# Rapgef1, CRK SH3-binding GNRP, Mus musculus

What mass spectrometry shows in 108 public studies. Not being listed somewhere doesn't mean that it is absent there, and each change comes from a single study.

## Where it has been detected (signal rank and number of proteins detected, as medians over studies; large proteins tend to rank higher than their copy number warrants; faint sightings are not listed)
blood myeloid cells; no. 900 of 6000 (1 study)
primary neurons; no. 2200 of 9200 (1 study)
bEnd.3 cells; no. 2200 of 5600 (1 study)
liver endothelial cells; no. 2000 of 4100 (1 study)
cortical neurons; no. 2500 of 6500 (4 studies, 1100 to 3000)
B cells; no. 2600 of 6800 (2 studies, 2100 to 3100)
cerebral cortex; no. 2600 of 6300 (3 studies, 2400 to 2900)
heart left ventricle; no. 2400 of 5100 (1 study)
soleus muscle; no. 2500 of 5100 (2 studies, 1700 to 3300)
activated B cells; no. 3100 of 7800 (2 studies, 2800 to 3400)
glomeruli; no. 3600 of 9700 (1 study)
spleen B cells; no. 2800 of 5900 (2 studies, 2200 to 3400)
hippocampal neurons; no. 3200 of 7300 (2 studies, 2900 to 3500)
mast cells; no. 3000 of 6600 (1 study)
podocytes; no. 3300 of 7400 (1 study)
midbrain; no. 2700 of 5100 (1 study)
kidney; no. 4000 of 11000 (1 study)
embryonic cerebral cortex; no. 3100 of 6200 (2 studies, 2200 to 4000)
brown adipose tissue; no. 2900 of 5300 (1 study)
NIH-3T3 cells; no. 3500 of 6800 (1 study)
neocortex; no. 3100 of 5100 (1 study)
prefrontal cortex; no. 3400 of 6200 (3 studies, 3000 to 4300)
C2C12 cells; no. 3600 of 7200 (1 study)
cortex; no. 3500 of 6700 (1 study)
retina; no. 3300 of 5800 (1 study)
ML-1 cells; no. 3700 of 7100 (1 study)
thalamus; no. 4100 of 8800 (1 study)
cultured hippocampal neurons; no. 2900 of 4400 (1 study)
liver sinusoidal endothelial cells; no. 3600 of 6500 (1 study)
lung fibroblasts; no. 3700 of 7100 (1 study)
brain; no. 3700 of 6800 (12 studies, middle half 3000 to 4200)
embryonic stem cells; no. 3600 of 6200 (2 studies, 3400 to 3800)
striatum; no. 3700 of 6500 (3 studies, 2500 to 3900)
hippocampus; no. 3900 of 6800 (10 studies, middle half 3600 to 4100)
CD4+ T cells; no. 4000 of 7100 (2 studies, 3800 to 4300)
lung; no. 4200 of 7000 (5 studies, 2500 to 6000)
forebrain; no. 4400 of 7600 (1 study)
hypothalamus; no. 4200 of 6700 (2 studies, 4000 to 4300)
brain endothelial cells; no. 4400 of 7200 (1 study)
heart; no. 3900 of 5900 (1 study)
CD8+ T cells; no. 4300 of 6900 (4 studies, 4200 to 4700)
bone marrow-derived macrophages; no. 4200 of 6300 (2 studies, 3800 to 4500)
IMG microglial cells; no. 4500 of 7300 (1 study)
embryonic fibroblasts; no. 4600 of 7700 (3 studies, 4000 to 5100)
kidney glomerulus; no. 5000 of 8800 (1 study)
primary myoblasts; no. 4100 of 6000 (1 study)
liver; no. 5000 of 8700 (4 studies, 3600 to 5900)
cerebellum; no. 4400 of 6700 (2 studies)
adipose tissue; no. 4400 of 6500 (1 study)
anterior presomitic mesoderm; no. 4800 of 7500 (1 study)
spleen; no. 5100 of 8500 (2 studies, 4900 to 5300)
BV-2 cells; no. 5000 of 8100 (1 study)
somites; no. 4900 of 7500 (1 study)
Th2 cells; no. 4800 of 7100 (1 study)
MIN6 cells; no. 5300 of 8300 (1 study)
fibroblasts; no. 5300 of 7900 (1 study)
thymus; no. 5500 of 8000 (1 study)

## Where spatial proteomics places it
endoplasmic reticulum; cortical neurons

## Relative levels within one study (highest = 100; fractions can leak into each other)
brain 100, liver 61, kidney 50

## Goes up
B cells purified from lymph nodes of adult C57BL/6 mice; anti-CD40 (40 h) vs naive: 1.6-fold (n=3)
mouse MBEC4 brain microvascular endothelial cells; GCN2iB vs DMSO, in low arginine medium: 1.5-fold (n=3)
RAW264.7-Dox-Cas9 mouse macrophage cells with Cas9 induced by doxycycline; Psmb7 knockout vs ROSA control knockout, both stimulated with LPS: 1.6-fold (n=3)
spleen of C57BL/6J mice; 4 weeks vs 1 week of age: 1.6-fold (n=10)

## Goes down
primary B cells from mouse lymph nodes; activated vs naive: 3.2-fold (n=3)
CD19+ B cells sorted from lymph nodes of adult C57BL/6 mice; LPS and IL-4 (24 h) vs naive: 1.8-fold (n=3)
splenic CD23+ B cells from mice, purified and stimulated in vitro; TLR9 ligand added vs none, in wild-type B cells stimulated with anti-IgM and anti-CD40: 1.4-fold (n=4)
splenic CD23+ B cells from mice, purified and stimulated in vitro; TLR9 ligand added vs none, in Rock1 knockout B cells stimulated with anti-IgM and anti-CD40: 1.3-fold (n=4)
B cells purified from lymph nodes of adult C57BL/6 mice; anti-IgM (40 h) vs naive: 1.9-fold (n=3)
B cells purified from lymph nodes of adult C57BL/6 mice; anti-IgM + anti-CD40 (40 h) vs naive: 1.8-fold (n=3)
B cells purified from lymph nodes of adult C57BL/6 mice; anti-IgM + anti-CD40 + IL-4 (40 h) vs naive: 1.9-fold (n=3)
B cells purified from lymph nodes of adult C57BL/6 mice; anti-IgM + IL-4 (40 h) vs naive: 2-fold (n=3)
mouse embryonic fibroblasts and early iPSC colonies during reprogramming with Yamanaka factors; CYLD-deficient vs wild-type, day 4 of reprogramming: 1.7-fold (n=3)
matrix vesicles isolated from extracellular matrix of MC3T3-E1 mouse osteoblast cultures; day 21 vs day 7 of osteogenic differentiation: 2.4-fold (n=3)

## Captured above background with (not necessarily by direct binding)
streptavidin pull-downs of biotinylated proteins from mouse im-PSC-C2 pancreatic fibroblasts; BirA*-p130Cas proximity labelling vs BirA* alone: quantified only in p130Cas bait (n=3)

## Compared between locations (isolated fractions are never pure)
Mus musculus; cerebellum vs frontal cortex: 1.8-fold lower (n=8)
Mus musculus; kidney vs brain: 2-fold lower (n=2)
Mus musculus; liver vs brain: 1.7-fold lower (n=2)

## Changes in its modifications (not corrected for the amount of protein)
S10 phosphorylation (Q3UHC1): ULK1/ULK2 double knockout mouse embryonic fibroblasts; HBSS starvation (1 h) vs fed DMEM, in ULK1-re-expressing cells: 1.7-fold higher (n=5)
S233 phosphorylation (Q3UHC1): ULK1/ULK2 double knockout mouse embryonic fibroblasts; HBSS starvation (1 h) vs fed DMEM, in ULK1-re-expressing cells: 1.6-fold higher (n=5)
S259 phosphorylation (E0CXV1): mouse embryonic stem cells grown in SILAC medium; etoposide (0.5 µM, 4 h) vs untreated: 1.6-fold lower (n=2)
S259 phosphorylation (A1L338): hippocampus of adult male C57BL/6N mice; pilocarpine-induced status epilepticus vs mock treatment, both 24 h after, diazepam given to both: 1.3-fold lower (n=4)
S259 phosphorylation (A1L338): striatum of mice; low dose SKF vs vehicle: quantified only in vehicle (n=4)
S273 phosphorylation (A1L338): cultured hippocampal neurons from mouse embryos (DIV21); high KCl (56 mM, 5 min) vs low KCl (5.6 mM, 5 min): 1.7-fold lower (n=4)
S291 phosphorylation (E0CXV1): mouse embryonic stem cells grown in SILAC medium; etoposide (0.5 µM, 4 h) vs untreated: 1.6-fold higher (n=2)
S311 phosphorylation (Q91ZZ2): mouse Ba/F3 pro-B cells expressing JAK2; JAK2 V617F vs wild-type JAK2, both untreated: 2.9-fold lower (n=4)
S322 phosphorylation (A1L338): cultured hippocampal neurons from mouse embryos (DIV21); high KCl (56 mM, 5 min) vs low KCl (5.6 mM, 5 min): 2.1-fold lower (n=4)
S326 phosphorylation (Q3UHC1): mouse 3T3-L1 adipocytes differentiated in culture; chronic insulin vs untreated, both insulin-stimulated: 3.3-fold lower (n=4)
S326 phosphorylation (Q3UHC1): mouse 3T3-L1 adipocytes differentiated in culture; dexamethasone vs untreated, both insulin-stimulated: 2-fold higher (n=4)
S326 phosphorylation (Q3UHC1): mouse 3T3-L1 adipocytes differentiated in culture; antimycin A vs untreated, both insulin-stimulated: 2.5-fold higher (n=4)
S326 phosphorylation (Q3UHC1): mouse 3T3-L1 adipocytes differentiated in culture; dexamethasone vs untreated, both unstimulated: 2.4-fold higher (n=4)
S326 phosphorylation (Q3UHC1): mouse 3T3-L1 adipocytes differentiated in culture; antimycin A vs untreated, both unstimulated: 2.9-fold higher (n=4)
S329 phosphorylation (Q91ZZ2): mouse Ba/F3 pro-B cells expressing JAK2; JAK2 V617F vs wild-type JAK2, both untreated: 2.2-fold lower (n=4)
S329 phosphorylation (Q91ZZ2): mouse Ba/F3 pro-B cells expressing JAK2; ruxolitinib and EPO vs EPO alone, wild-type JAK2: 1.9-fold higher (n=4)
S337 phosphorylation (A1L338): hippocampus of adult male C57BL/6N mice; pilocarpine-induced status epilepticus vs mock treatment, both 4 h after, diazepam given to both: 1.5-fold higher (n=4)
S355 phosphorylation (Q91ZZ2): quiescent primary lung fibroblasts from mice, grown to confluence in culture; 32 °C vs 37 °C, both in 350 mOsm/l medium: 2.4-fold higher (n=2)
S360 phosphorylation (Q91ZZ2): quiescent primary lung fibroblasts from mice, grown to confluence in culture; 32 °C vs 37 °C, both in 350 mOsm/l medium: 1.5-fold higher (n=2)
S375 phosphorylation (Q91ZZ2): mouse Ba/F3 pro-B cells expressing JAK2; JAK2 V617F vs wild-type JAK2, both untreated: 5.1-fold higher (n=4)
S375 phosphorylation (Q91ZZ2): quiescent primary lung fibroblasts from mice, grown to confluence in culture; 32 °C vs 37 °C, both in 350 mOsm/l medium: 1.5-fold higher (n=2)
S386 phosphorylation (Q3UHC1): ULK1/ULK2 double knockout mouse embryonic fibroblasts; HBSS starvation (1 h) vs fed DMEM, in ULK1-re-expressing cells: 1.9-fold higher (n=5)
S390 phosphorylation (Q3UHC1): ULK1/ULK2 double knockout mouse embryonic fibroblasts; HBSS starvation (1 h) vs fed DMEM, in ULK1-re-expressing cells: 1.9-fold higher (n=5)
S390 phosphorylation (Q91ZZ2): quiescent primary lung fibroblasts from mice, grown to confluence in culture; 450 mOsm/l medium vs 350 mOsm/l control, both at 37 °C: 1.6-fold higher (n=2)
S473 phosphorylation (Q91ZZ2): mouse Ba/F3 pro-B cells expressing JAK2; JAK2 V617F vs wild-type JAK2, both untreated: quantified only in WT untreated (n=4)
S473 phosphorylation (Q91ZZ2): mouse Ba/F3 pro-B cells expressing JAK2; EPO vs untreated, wild-type JAK2: quantified only in WT untreated (n=4)
S636 phosphorylation (A1L338): cultured hippocampal neurons from mouse embryos (DIV21); high KCl (56 mM, 5 min) vs low KCl (5.6 mM, 5 min): 1.5-fold higher (n=4)